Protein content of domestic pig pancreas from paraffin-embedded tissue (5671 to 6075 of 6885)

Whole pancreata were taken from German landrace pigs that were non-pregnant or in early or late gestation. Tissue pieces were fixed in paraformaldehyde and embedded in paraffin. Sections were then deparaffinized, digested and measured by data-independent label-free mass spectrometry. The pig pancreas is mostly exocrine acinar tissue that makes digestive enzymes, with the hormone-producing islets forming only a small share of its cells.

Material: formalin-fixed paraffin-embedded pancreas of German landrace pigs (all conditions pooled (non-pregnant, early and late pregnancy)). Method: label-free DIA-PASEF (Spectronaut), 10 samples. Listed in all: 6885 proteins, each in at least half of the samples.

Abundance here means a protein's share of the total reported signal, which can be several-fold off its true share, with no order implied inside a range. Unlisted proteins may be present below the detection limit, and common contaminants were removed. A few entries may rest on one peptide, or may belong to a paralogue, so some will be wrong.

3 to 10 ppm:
{"symbol": "A4GALT", "description": "Lactosylceramide 4-alpha-galactosyltransferase"}
{"symbol": "ABHD17B", "description": "Alpha/beta hydrolase domain-containing protein 17B"}
{"symbol": "ACP6", "description": "acid phosphatase"}
{"symbol": "ACSL5", "description": "Long-chain-fatty-acid--CoA ligase"}
{"symbol": "ACTR8", "description": "Actin-related protein 8"}
{"symbol": "ADAMTSL1", "description": "ADAMTS like 1"}
{"symbol": "ADPRH", "description": "ADP-ribosylarginine hydrolase"}
{"symbol": "AFAP1", "description": "Actin filament associated protein 1"}
{"symbol": "AKT3", "description": "AKT serine/threonine kinase 3"}
{"symbol": "ALS2", "description": "Alsin Rho guanine nucleotide exchange factor ALS2"}
{"symbol": "ALS2CL", "description": "ALS2 C-terminal like"}
{"symbol": "AMIGO2", "description": "Adhesion molecule with Ig like domain 2"}
{"symbol": "ANXA8", "description": "Annexin"}
{"symbol": "AP1G2", "description": "AP-1 complex subunit gamma"}
{"symbol": "AP4B1", "description": "AP complex subunit beta"}
{"symbol": "AP4E1", "description": "Adaptor related protein complex 4 subunit epsilon 1"}
{"symbol": "APOD", "description": "Apolipoprotein D"}
{"symbol": "ARFGAP1", "description": "ADP ribosylation factor GTPase activating protein 1"}
{"symbol": "ARHGAP26", "description": "Rho GTPase-activating protein 26"}
{"symbol": "ARHGAP29", "description": "Rho GTPase-activating protein 29"}
{"symbol": "ARID2", "description": "AT-rich interaction domain 2"}
{"symbol": "ARL8A", "description": "ADP ribosylation factor like GTPase 8A"}
{"symbol": "ASXL2", "description": "ASXL transcriptional regulator 2"}
{"symbol": "ATG101", "description": "Autophagy-related protein 101"}
{"symbol": "ATG4C", "description": "Cysteine protease"}
{"symbol": "ATXN7L3B", "description": "Ataxin 7 like 3B"}
{"symbol": "B3GAT3", "description": "Galactosylgalactosylxylosylprotein 3-beta-glucuronosyltransferase"}
{"symbol": "B3GNT2", "description": "Hexosyltransferase"}
{"symbol": "B4GALT1", "description": "Beta-1,4-galactosyltransferase"}
{"symbol": "BCL2L14", "description": "BCL2 like 14"}
{"symbol": "BLOC1S5", "description": "Biogenesis of lysosome-related organelles complex 1 subunit 5"}
{"symbol": "BLOC1S6", "description": "Biogenesis of lysosomal organelles complex 1 subunit 6"}
{"symbol": "BOD1L1", "description": "Biorientation of chromosomes in cell division 1 like 1"}
{"symbol": "BRAP", "description": "BRCA1 associated protein"}
{"symbol": "BTAF1", "description": "B-TFIID TATA-box binding protein associated factor 1"}
{"symbol": "BUD23", "description": "BUD23 rRNA methyltransferase and ribosome maturation factor"}
{"symbol": "C2", "description": "Complement C2"}
{"symbol": "C5", "description": "Complement C5a anaphylatoxin"}
{"symbol": "CABIN1", "description": "Calcineurin binding protein 1"}
{"symbol": "CACFD1", "description": "Calcium channel flower domain containing 1"}
{"symbol": "CALN1", "description": "tRNA 4-demethylwyosine synthase (AdoMet-dependent)"}
{"symbol": "CASKIN2", "description": "CASK interacting protein 2"}
{"symbol": "CATSPER4", "description": "Connector enhancer of kinase suppressor of Ras 1"}
{"symbol": "CCDC28A", "description": "Coiled-coil domain containing 28A"}
{"symbol": "CCDC51", "description": "Coiled-coil domain containing 51"}
{"symbol": "CCDC8", "description": "Coiled-coil domain containing 8"}
{"symbol": "CCDC86", "description": "Coiled-coil domain-containing protein 86"}
{"symbol": "CCPG1", "description": "Cell cycle progression 1"}
{"symbol": "CD163", "description": "Scavenger receptor cysteine-rich type 1 protein M130"}
{"symbol": "CD300LG", "description": "CD300 molecule like family member g"}
{"symbol": "CD320", "description": "CD320 molecule"}
{"symbol": "CDC123", "description": "Cell division cycle protein 123 homolog"}
{"symbol": "CDC37L1", "description": "Hsp90 co-chaperone Cdc37-like 1"}
{"symbol": "CDH11", "description": "Cadherin 11"}
{"symbol": "CDH4", "description": "Cadherin-4"}
{"symbol": "CDK13", "description": "Cyclin dependent kinase 13"}
{"symbol": "CDK4", "description": "Cyclin-dependent kinase 4"}
{"symbol": "CEP43", "description": "Centrosomal protein 43"}
{"symbol": "CEP57", "description": "Centrosomal protein 57"}
{"symbol": "CETN3", "description": "Centrin 3"}
{"symbol": "CFD", "description": "Complement factor D"}
{"symbol": "CFP", "description": "Complement factor properdin"}
{"symbol": "CGRRF1", "description": "Cell growth regulator with RING finger domain protein 1 isoform X1"}
{"symbol": "CHAC2", "description": "Gamma-glutamylcyclotransferase"}
{"symbol": "CHD1", "description": "DNA helicase"}
{"symbol": "CHRM3", "description": "Muscarinic acetylcholine receptor M3"}
{"symbol": "CLEC14A", "description": "C-type lectin domain containing 14A"}
{"symbol": "CLMN", "description": "Calponin-homology (CH) domain-containing protein"}
{"symbol": "CLPSL2", "description": "Colipase like 2"}
{"symbol": "CMC4", "description": "C-X9-C motif containing 4"}
{"symbol": "CNIH4", "description": "Protein cornichon homolog 4"}
{"symbol": "CNST", "description": "Consortin isoform X1"}
{"symbol": "COL28A1", "description": "Collagen type XXVIII alpha 1 chain"}
{"symbol": "COL6A6", "description": "Collagen type VI alpha 6 chain"}
{"symbol": "COMMD1", "description": "COMM domain-containing protein 1"}
{"symbol": "COMMD4", "description": "COMM domain containing 4"}
{"symbol": "CROT", "description": "Carnitine O-octanoyltransferase"}
{"symbol": "CRTC1", "description": "CREB regulated transcription coactivator 1"}
{"symbol": "CTSA", "description": "Carboxypeptidase"}
{"symbol": "DAGLB", "description": "sn-1-specific diacylglycerol lipase"}
{"symbol": "DAPK1", "description": "non-specific serine/threonine protein kinase"}
{"symbol": "DCAF5", "description": "DDB1 and CUL4 associated factor 5"}
{"symbol": "DCDC2", "description": "Doublecortin domain containing 2"}
{"symbol": "DDX28", "description": "ATP-dependent RNA helicase"}
{"symbol": "DGAT1", "description": "O-acyltransferase"}
{"symbol": "DGCR6L", "description": "DiGeorge syndrome critical region gene 6 like"}
{"symbol": "DHX33", "description": "RNA helicase"}
{"symbol": "DHX35", "description": "RNA helicase"}
{"symbol": "DIXDC1", "description": "DIX domain containing 1"}
{"symbol": "DMAC2L", "description": "ATP synthase subunit s, mitochondrial isoform X1"}
{"symbol": "DNLZ", "description": "DNL-type zinc finger"}
{"symbol": "DPH6", "description": "Diphthine--ammonia ligase"}
{"symbol": "DPP8", "description": "Dipeptidyl peptidase 8"}
{"symbol": "DPY19L3", "description": "Dpy-19 like C-mannosyltransferase 3"}
{"symbol": "DTNA", "description": "Dystrobrevin alpha"}
{"symbol": "EHBP1", "description": "EH domain binding protein 1"}
{"symbol": "ELF2", "description": "E74 like ETS transcription factor 2"}
{"symbol": "EPB42", "description": "Erythrocyte membrane protein band 4.2"}
{"symbol": "EPHB2", "description": "receptor protein-tyrosine kinase"}
{"symbol": "ERCC4", "description": "ERCC excision repair 4, endonuclease catalytic subunit"}
{"symbol": "ERG", "description": "ETS transcription factor ERG"}
{"symbol": "ESF1", "description": "ESF1 nucleolar pre-rRNA processing protein homolog"}
{"symbol": "EVL", "description": "Ena/VASP-like protein"}
{"symbol": "EXOC3L2", "description": "Exocyst complex component 3 like 2"}
{"symbol": "EXTL3", "description": "Exostosin like glycosyltransferase 3"}
{"symbol": "F3", "description": "Tissue factor"}
{"symbol": "F7", "description": "Coagulation factor VII"}
{"symbol": "FAHD1", "description": "Acylpyruvase FAHD1, mitochondrial"}
{"symbol": "FAM117A", "description": "Family with sequence similarity 117 member A"}
{"symbol": "FAM133B", "description": "Family with sequence similarity 133 member B"}
{"symbol": "FAM177A1", "description": "Family with sequence similarity 177 member A1"}
{"symbol": "FAM241B", "description": "Family with sequence similarity 241 member B"}
{"symbol": "FARS2", "description": "phenylalanine--tRNA ligase"}
{"symbol": "FASTKD2", "description": "FAST kinase domain-containing protein 2, mitochondrial"}
{"symbol": "FBLIM1", "description": "Filamin binding LIM protein 1"}
{"symbol": "FBXL8", "description": "F-box and leucine rich repeat protein 8"}
{"symbol": "FBXO21", "description": "F-box protein 21"}
{"symbol": "FBXO45", "description": "F-box/SPRY domain-containing protein 1"}
{"symbol": "FGB", "description": "Fibrinogen beta chain"}
{"symbol": "FGD4", "description": "FYVE, RhoGEF and PH domain containing 4"}
{"symbol": "FHIP1A", "description": "FHF complex subunit HOOK interacting protein 1A"}
{"symbol": "FLCN", "description": "Folliculin"}
{"symbol": "FNTB", "description": "Protein farnesyltransferase subunit beta"}
{"symbol": "FOXA2", "description": "Forkhead box A2"}
{"symbol": "FOXK2", "description": "Forkhead box K2"}
{"symbol": "FOXO3", "description": "Forkhead box O3"}
{"symbol": "FPGS", "description": "Folylpolyglutamate synthase"}
{"symbol": "FRRS1", "description": "Ferric chelate reductase 1"}
{"symbol": "FZD6", "description": "Frizzled-6"}
{"symbol": "GALNT3", "description": "Polypeptide N-acetylgalactosaminyltransferase"}
{"symbol": "GARNL3", "description": "GTPase activating Rap/RanGAP domain like 3"}
{"symbol": "GATC", "description": "Glutamyl-tRNA(Gln) amidotransferase subunit C, mitochondrial"}
{"symbol": "GBP2", "description": "Guanylate binding protein 2"}
{"symbol": "GDAP2", "description": "Ganglioside induced differentiation associated protein 2"}
{"symbol": "GEMIN6", "description": "Gem nuclear organelle associated protein 6"}
{"symbol": "GIT2", "description": "GIT ArfGAP 2"}
{"symbol": "GNB4", "description": "G protein subunit beta 4"}
{"symbol": "GOLIM4", "description": "Golgi integral membrane protein 4"}
{"symbol": "GPATCH8", "description": "G patch domain-containing protein 8"}
{"symbol": "GPN1", "description": "GPN-loop GTPase"}
{"symbol": "GPN3", "description": "GPN-loop GTPase 3"}
{"symbol": "GTDC1", "description": "Glycosyltransferase-like domain-containing protein 1"}
{"symbol": "HDAC3", "description": "Histone deacetylase 3"}
{"symbol": "HDAC8", "description": "Histone deacetylase 8"}
{"symbol": "HEATR6", "description": "HEAT repeat-containing protein 6"}
{"symbol": "HGFAC", "description": "HGF activator"}
{"symbol": "HK2", "description": "Hexokinase-2"}
{"symbol": "HNF1A", "description": "HNF1 homeobox A"}
{"symbol": "HOMER3", "description": "Homer scaffold protein 3"}
{"symbol": "HTRA1", "description": "HtrA serine peptidase 1"}
{"symbol": "ICAM2", "description": "Intercellular adhesion molecule 2"}
{"symbol": "INTS14", "description": "Integrator complex subunit 14"}
{"symbol": "IPO8", "description": "Importin 8"}
{"symbol": "IQCE", "description": "IQ motif containing E"}
{"symbol": "IVNS1ABP", "description": "Influenza virus NS1A binding protein"}
{"symbol": "KAT7", "description": "histone acetyltransferase"}
{"symbol": "KATNB1", "description": "Katanin p80 WD40 repeat-containing subunit B1"}
{"symbol": "KDELR1", "description": "ER lumen protein-retaining receptor"}
{"symbol": "KDM2A", "description": "Lysine demethylase 2A"}
{"symbol": "KDM3B", "description": "Lysine-specific demethylase"}
{"symbol": "KLHL26", "description": "Kelch like family member 26"}
{"symbol": "KMT2A", "description": "Histone-lysine N-methyltransferase"}
{"symbol": "KPNA2", "description": "Importin subunit alpha"}
{"symbol": "LAMA1", "description": "Laminin subunit alpha 1"}
{"symbol": "LARS2", "description": "leucine--tRNA ligase"}
{"symbol": "LAS1L", "description": "LAS1 like ribosome biosis factor"}
{"symbol": "LDAH", "description": "Lipid droplet-associated hydrolase"}
{"symbol": "LETMD1", "description": "LETM1 domain containing 1"}
{"symbol": "LIG1", "description": "DNA ligase"}
{"symbol": "LIN9", "description": "Lin-9 DREAM MuvB core complex component"}
{"symbol": "LMOD1", "description": "Leiomodin-1"}
{"symbol": "LPIN3", "description": "phosphatidate phosphatase"}
{"symbol": "LRCH1", "description": "Leucine rich repeats and calponin homology domain containing 1"}
{"symbol": "LRRC26", "description": "Leucine rich repeat containing 26"}
{"symbol": "LRRC41", "description": "Leucine-rich repeat-containing protein 41"}
{"symbol": "LRRC8A", "description": "Leucine rich repeat containing 8 VRAC subunit A"}
{"symbol": "LTBP1", "description": "Latent transforming growth factor beta binding protein 1"}
{"symbol": "LTBP2", "description": "Latent transforming growth factor beta binding protein 2"}
{"symbol": "LTBR", "description": "Lymphotoxin beta receptor"}
{"symbol": "LYAR", "description": "Ly1 antibody reactive"}
{"symbol": "LYRM7", "description": "Complex III assembly factor LYRM7"}
{"symbol": "MACROD2", "description": "Mono-ADP ribosylhydrolase 2"}
{"symbol": "MAFK", "description": "MAF bZIP transcription factor K"}
{"symbol": "MAGED1", "description": "Melanoma-associated antigen D1"}
{"symbol": "MAN1B1", "description": "alpha-1,2-Mannosidase"}
{"symbol": "MAP1A", "description": "Microtubule associated protein 1A"}
{"symbol": "MAP6", "description": "Microtubule associated protein 6"}
{"symbol": "MAP6D1", "description": "MAP6 domain containing 1"}
{"symbol": "MDK", "description": "Midkine"}
{"symbol": "MDM1", "description": "Nuclear protein MDM1"}
{"symbol": "MEAK7", "description": "MTOR-associated protein MEAK7"}
{"symbol": "MED1", "description": "Mediator of RNA polymerase II transcription subunit 1"}
{"symbol": "MED12", "description": "Mediator complex subunit 12"}
{"symbol": "MED21", "description": "Mediator of RNA polymerase II transcription subunit 21"}
{"symbol": "MED23", "description": "Mediator of RNA polymerase II transcription subunit 23"}
{"symbol": "MED4", "description": "Mediator of RNA polymerase II transcription subunit 4"}
{"symbol": "MEF2A", "description": "Myocyte-specific enhancer factor 2A"}
{"symbol": "MEF2D", "description": "Myocyte enhancer factor 2D"}
{"symbol": "METAP1D", "description": "Methionine aminopeptidase"}
{"symbol": "METTL27", "description": "Methyltransferase like 27"}
{"symbol": "MFN1", "description": "Mitochondrial mitofusin 1"}
{"symbol": "MICALL1", "description": "MICAL like 1"}
{"symbol": "MKLN1", "description": "Muskelin 1"}
{"symbol": "MLX", "description": "MAX dimerization protein MLX"}
{"symbol": "MOSPD2", "description": "Motile sperm domain containing 2"}
{"symbol": "MPC1", "description": "Mitochondrial pyruvate carrier"}
{"symbol": "MPG", "description": "DNA-3-methyladenine glycosylase II"}
{"symbol": "MPHOSPH10", "description": "U3 small nucleolar ribonucleoprotein protein MPP10"}
{"symbol": "MPHOSPH8", "description": "M-phase phosphoprotein 8"}
{"symbol": "MPPE1", "description": "Metallophosphoesterase 1"}
{"symbol": "MRPL24", "description": "Large ribosomal subunit protein uL24m"}
{"symbol": "MRPL30", "description": "Large ribosomal subunit protein uL30m"}
{"symbol": "MRPL48", "description": "39S ribosomal protein L48, mitochondrial"}
{"symbol": "MRPS33", "description": "Small ribosomal subunit protein mS33"}
{"symbol": "MSL2", "description": "E3 ubiquitin-protein ligase MSL2 isoform 1"}
{"symbol": "MSTO1", "description": "Protein misato homolog 1"}
{"symbol": "MTA3", "description": "Metastasis associated 1 family member 3"}
{"symbol": "MTIF3", "description": "Mitochondrial translational initiation factor 3"}
{"symbol": "MUL1", "description": "RING-type E3 ubiquitin transferase"}
{"symbol": "MUSTN1", "description": "Musculoskeletal embryonic nuclear protein 1"}
{"symbol": "MXRA7", "description": "Matrix remodeling associated 7"}
{"symbol": "MYD88", "description": "Myeloid differentiation primary response protein MyD88"}
{"symbol": "N4BP1", "description": "NEDD4-binding protein 1"}
{"symbol": "N6AMT1", "description": "N-6 adenine-specific DNA methyltransferase 1"}
{"symbol": "NAA38", "description": "N-alpha-acetyltransferase 38, NatC auxiliary subunit"}
{"symbol": "NDFIP2", "description": "NEDD4 family-interacting protein 2 isoform 1"}
{"symbol": "NDOR1", "description": "NADPH-dependent diflavin oxidoreductase 1"}
{"symbol": "NDUFAF5", "description": "Arginine-hydroxylase NDUFAF5, mitochondrial"}
{"symbol": "NDUFAF6", "description": "NADH:ubiquinone oxidoreductase complex assembly factor 6"}
{"symbol": "NEGR1", "description": "Neuronal growth regulator 1"}
{"symbol": "NF1", "description": "Neurofibromin 1"}
{"symbol": "NFAT5", "description": "Nuclear factor of activated T cells 5"}
{"symbol": "NFATC2IP", "description": "NFATC2-interacting protein"}
{"symbol": "NFIX", "description": "Nuclear factor 1"}
{"symbol": "NFKBIE", "description": "NFKB inhibitor epsilon"}
{"symbol": "NFYA", "description": "Nuclear transcription factor Y subunit"}
{"symbol": "NHEJ1", "description": "Non-homologous end joining factor 1"}
{"symbol": "NME7", "description": "Nucleoside diphosphate kinase 7"}
{"symbol": "NOC3L", "description": "Nucleolar complex protein 3 homolog"}
{"symbol": "NOC4L", "description": "Nucleolar complex associated 4 homolog"}
{"symbol": "NOL10", "description": "Nucleolar protein 10"}
{"symbol": "NOSTRIN", "description": "Nitric oxide synthase trafficking"}
{"symbol": "NOVA2", "description": "NOVA alternative splicing regulator 2"}
{"symbol": "NPNT", "description": "Nephronectin"}
{"symbol": "NPRL3", "description": "GATOR complex protein NPRL3"}
{"symbol": "NRDE2", "description": "NRDE-2, necessary for RNA interference, domain containing"}
{"symbol": "NSUN5", "description": "NOP2/Sun RNA methyltransferase 5"}
{"symbol": "NT5DC3", "description": "5'-nucleotidase domain containing 3"}
{"symbol": "NUDT22", "description": "Nudix hydrolase 22"}
{"symbol": "NUP37", "description": "Nucleoporin 37"}
{"symbol": "NUP42", "description": "Nucleoporin NUP42"}
{"symbol": "OMA1", "description": "Metalloendopeptidase OMA1, mitochondrial"}
{"symbol": "OSBPL10", "description": "Oxysterol-binding protein"}
{"symbol": "OTUD4", "description": "ubiquitinyl hydrolase 1"}
{"symbol": "OVCA2", "description": "2-(3-amino-3-carboxypropyl)histidine synthase subunit 1"}
{"symbol": "P3H2", "description": "procollagen-proline 3-dioxygenase"}
{"symbol": "PBX3", "description": "PBX homeobox 3"}
{"symbol": "PCDH17", "description": "Protocadherin-17"}
{"symbol": "PCM1", "description": "Pericentriolar material 1"}
{"symbol": "PDE4A", "description": "Phosphodiesterase"}
{"symbol": "PDK2", "description": "Protein-serine/threonine kinase"}
{"symbol": "PDRG1", "description": "p53 and DNA damage-regulated protein 1"}
{"symbol": "PDSS2", "description": "Decaprenyl-diphosphate synthase subunit 2"}
{"symbol": "PERP", "description": "P53 apoptosis effector related to PMP22"}
{"symbol": "PEX11B", "description": "Peroxisomal biogenesis factor 11 beta"}
{"symbol": "PHAF1", "description": "Phagosome assembly factor 1"}
{"symbol": "PHF10", "description": "PHD finger protein 10"}
{"symbol": "PHRF1", "description": "PHD and ring finger domains 1"}
{"symbol": "PIAS4", "description": "Protein inhibitor of activated STAT 4"}
{"symbol": "PITPNM1", "description": "Phosphatidylinositol transfer protein membrane associated 1"}
{"symbol": "PLAC9", "description": "Placenta associated 9"}
{"symbol": "PLAT", "description": "Tissue-type plasminogen activator"}
{"symbol": "PLEKHA2", "description": "Pleckstrin homology domain containing A2"}
{"symbol": "PLEKHG3", "description": "Pleckstrin homology and RhoGEF domain containing G3"}
{"symbol": "PLEKHO2", "description": "Pleckstrin homology domain containing O2"}
{"symbol": "PLOD1", "description": "Procollagen-lysine,2-oxoglutarate 5-dioxygenase 1"}
{"symbol": "PLPP7", "description": "Phospholipid phosphatase 7 (inactive)"}
{"symbol": "PLSCR3", "description": "Phospholipid scramblase"}
{"symbol": "POLD2", "description": "DNA polymerase delta subunit 2"}
{"symbol": "POLE4", "description": "DNA polymerase epsilon 4, accessory subunit"}
{"symbol": "POLR1B", "description": "DNA-directed RNA polymerase subunit beta"}
{"symbol": "POMP", "description": "Proteasome maturation protein"}
{"symbol": "PPM1H", "description": "Protein phosphatase, Mg2+/Mn2+ dependent 1H"}
{"symbol": "PPP2R5C", "description": "Protein phosphatase 2 regulatory subunit B'gamma"}
{"symbol": "PRKAB1", "description": "5'-AMP-activated protein kinase subunit beta-1"}
{"symbol": "PRSS23", "description": "Serine protease 23"}
{"symbol": "PTPRJ", "description": "protein-tyrosine-phosphatase"}
{"symbol": "PTPRN", "description": "Protein tyrosine phosphatase receptor type N"}
{"symbol": "PUSL1", "description": "tRNA pseudouridine synthase"}
{"symbol": "PWWP3A", "description": "PWWP domain containing 3A, DNA repair factor"}
{"symbol": "RAB11A", "description": "Ras-related protein Rab-11A"}
{"symbol": "RAB3B", "description": "Ras-related protein Rab-3B"}
{"symbol": "RAC2", "description": "Rac family small GTPase 2"}
{"symbol": "RAF1", "description": "RAF proto-oncogene serine/threonine-protein kinase"}
{"symbol": "RANBP10", "description": "RAN binding protein 10"}
{"symbol": "RFLNB", "description": "Refilin-B"}
{"symbol": "RGL2", "description": "Ral guanine nucleotide dissociation stimulator like 2"}
{"symbol": "RMND5A", "description": "Required for meiotic nuclear division 5 homolog A"}
{"symbol": "RND3", "description": "Rho-related GTP-binding protein RhoE"}
{"symbol": "RNF115", "description": "RING-type E3 ubiquitin transferase"}
{"symbol": "RNF135", "description": "Ring finger protein 135"}
{"symbol": "RNF14", "description": "RBR-type E3 ubiquitin transferase"}
{"symbol": "RNF169", "description": "RING-type E3 ubiquitin transferase"}
{"symbol": "RNF2", "description": "E3 ubiquitin-protein ligase RING2"}
{"symbol": "RNPEPL1", "description": "Arginyl aminopeptidase like 1"}
{"symbol": "RPRD1A", "description": "Regulation of nuclear pre-mRNA domain-containing protein"}
{"symbol": "RREB1", "description": "Ras responsive element binding protein 1"}
{"symbol": "RRM1", "description": "Ribonucleoside-diphosphate reductase"}
{"symbol": "RSRC1", "description": "Arginine and serine rich coiled-coil 1"}
{"symbol": "RWDD3", "description": "RWD domain-containing protein 3"}
{"symbol": "SAP30L", "description": "Histone deacetylase complex subunit SAP30L isoform 1"}
{"symbol": "SAT2", "description": "Thialysine N-epsilon-acetyltransferase"}
{"symbol": "SCO2", "description": "Synthesis of cytochrome C oxidase 2"}
{"symbol": "SECISBP2L", "description": "Selenocysteine insertion sequence-binding protein 2-like isoform 1"}
{"symbol": "SEPTIN5", "description": "Septin-5"}
{"symbol": "SFSWAP", "description": "Splicing factor SWAP"}
{"symbol": "SFXN5", "description": "Sidoreflexin"}
{"symbol": "SGSM1", "description": "Small G protein signaling modulator 1"}
{"symbol": "SGSM2", "description": "L-serine ammonia-lyase"}
{"symbol": "SHARPIN", "description": "SHANK associated RH domain interactor"}
{"symbol": "SIDT2", "description": "SID1 transmembrane family member 2"}
{"symbol": "SIPA1L3", "description": "Signal induced proliferation associated 1 like 3"}
{"symbol": "SLC16A12", "description": "Solute carrier family 16 member 12"}
{"symbol": "SLC25A15", "description": "Solute carrier family 25 member 15"}
{"symbol": "SLC25A51", "description": "Solute carrier family 25 member 51"}
{"symbol": "SLC26A6", "description": "Solute carrier family 26 member 6"}
{"symbol": "SLC7A2", "description": "Cationic amino acid transporter 2"}
{"symbol": "SLC9A6", "description": "Sodium/hydrogen exchanger"}
{"symbol": "SMG9", "description": "Nonsense-mediated mRNA decay factor SMG9"}
{"symbol": "SNIP1", "description": "Smad nuclear interacting protein 1"}
{"symbol": "SNX24", "description": "Sorting nexin 24"}
{"symbol": "SPARC", "description": "SPARC"}
{"symbol": "SPATS2L", "description": "SPATS2-like protein isoform d"}
{"symbol": "SRGAP2", "description": "SLIT-ROBO Rho GTPase activating protein 2"}
{"symbol": "SRPK2", "description": "non-specific serine/threonine protein kinase"}
{"symbol": "STAB1", "description": "Stabilin 1"}
{"symbol": "STAT6", "description": "Signal transducer and activator of transcription"}
{"symbol": "STK38", "description": "Serine/threonine kinase 38"}
{"symbol": "STYX", "description": "Serine/threonine/tyrosine interacting protein"}
{"symbol": "SULT1C4", "description": "Sulfotransferase"}
{"symbol": "SYP", "description": "Synaptophysin"}
{"symbol": "SYT17", "description": "Synaptotagmin 17"}
{"symbol": "SZT2", "description": "SZT2 subunit of KICSTOR complex"}
{"symbol": "TADA1", "description": "Transcriptional adapter 1"}
{"symbol": "TADA2B", "description": "Transcriptional adapter"}
{"symbol": "TANGO6", "description": "Transport and golgi organization 6 homolog"}
{"symbol": "TARBP2", "description": "RISC-loading complex subunit TARBP2"}
{"symbol": "TCF25", "description": "Transcription factor 25"}
{"symbol": "TDP2", "description": "Tyrosyl-DNA phosphodiesterase 2"}
{"symbol": "TELO2", "description": "Telomere length regulation protein TEL2 homolog"}
{"symbol": "TEX10", "description": "Testis expressed 10"}
{"symbol": "TGFA", "description": "Protransforming growth factor alpha"}
{"symbol": "THBD", "description": "Thrombomodulin"}
{"symbol": "TMEM131", "description": "Transmembrane protein 131"}
{"symbol": "TMEM161A", "description": "Transmembrane protein 161A"}
{"symbol": "TMEM169", "description": "Transmembrane protein 169"}
{"symbol": "TMEM259", "description": "Transmembrane protein 259"}
{"symbol": "TMEM260", "description": "Transmembrane protein 260"}
{"symbol": "TMEM38B", "description": "Transmembrane protein 38B"}
{"symbol": "TMEM59", "description": "Transmembrane protein 59"}
{"symbol": "TRAPPC10", "description": "Trafficking protein particle complex subunit 10"}
{"symbol": "TRIM11", "description": "E3 ubiquitin-protein ligase TRIM11"}
{"symbol": "TRIM4", "description": "E3 ubiquitin-protein ligase TRIM4 isoform beta"}
{"symbol": "TRIO", "description": "non-specific serine/threonine protein kinase"}
{"symbol": "TRO", "description": "Trophinin"}
{"symbol": "TSC22D2", "description": "TSC22 domain family member 2"}
{"symbol": "TSR3", "description": "18S rRNA aminocarboxypropyltransferase"}
{"symbol": "TTC17", "description": "Tetratricopeptide repeat domain 17"}
{"symbol": "TTC7A", "description": "Tetratricopeptide repeat domain 7A"}
{"symbol": "TTC9C", "description": "Tetratricopeptide repeat protein 9C"}
{"symbol": "TTYH3", "description": "Protein tweety homolog"}
{"symbol": "TUFT1", "description": "Tuftelin"}
{"symbol": "TULP3", "description": "TUB like protein 3"}
{"symbol": "TUT1", "description": "Speckle targeted PIP5K1A-regulated poly(A) polymerase"}
{"symbol": "UBAP1", "description": "Ubiquitin associated protein 1"}
{"symbol": "UBE2E1", "description": "Ubiquitin conjugating enzyme E2 E1"}
{"symbol": "UBE2W", "description": "N-terminal E2 ubiquitin-conjugating enzyme"}
{"symbol": "UBE3B", "description": "HECT-type E3 ubiquitin transferase"}
{"symbol": "UBN2", "description": "Ubinuclein 2"}
{"symbol": "UBXN2A", "description": "UBX domain protein 2A"}
{"symbol": "UBXN8", "description": "UBX domain protein 8"}
{"symbol": "UQCC3", "description": "Ubiquinol-cytochrome-c reductase complex assembly factor 3"}
{"symbol": "UQCR11", "description": "Cytochrome b-c1 complex subunit 10"}
{"symbol": "USP13", "description": "Ubiquitin carboxyl-terminal hydrolase"}
{"symbol": "USP34", "description": "Ubiquitin specific peptidase 34"}
{"symbol": "UTP11", "description": "U3 small nucleolar RNA-associated protein 11"}
{"symbol": "UTP15", "description": "U3 small nucleolar RNA-associated protein 15 homolog"}
{"symbol": "VPS41", "description": "Vacuolar protein sorting-associated protein 41 homolog"}
{"symbol": "VSIG10", "description": "V-set and immunoglobulin domain containing 10"}
{"symbol": "WAC", "description": "WW domain containing adaptor with coiled-coil"}
{"symbol": "WDR41", "description": "WD repeat domain 41"}
{"symbol": "WDR7", "description": "WD repeat domain 7"}
{"symbol": "WDSUB1", "description": "WD repeat, SAM and U-box domain-containing protein 1"}
{"symbol": "WIZ", "description": "WIZ zinc finger"}
{"symbol": "WLS", "description": "Wnt ligand secretion mediator"}
{"symbol": "WNK2", "description": "non-specific serine/threonine protein kinase"}
{"symbol": "XIRP2", "description": "Xin actin binding repeat containing 2"}
{"symbol": "XYLB", "description": "Xylulose kinase"}
{"symbol": "ZCCHC17", "description": "Zinc finger CCHC-type containing 17"}
{"symbol": "ZFYVE1", "description": "Zinc finger FYVE-type containing 1"}
{"symbol": "ZNF277", "description": "Zinc finger protein 277"}
{"symbol": "ZNF346", "description": "Zinc finger protein 346"}
{"symbol": "ZNF652", "description": "Zinc finger protein 652"}
{"symbol": "ZNF740", "description": "Zinc finger protein 740"}
{"symbol": "ZNHIT6", "description": "Zinc finger HIT-type containing 6"}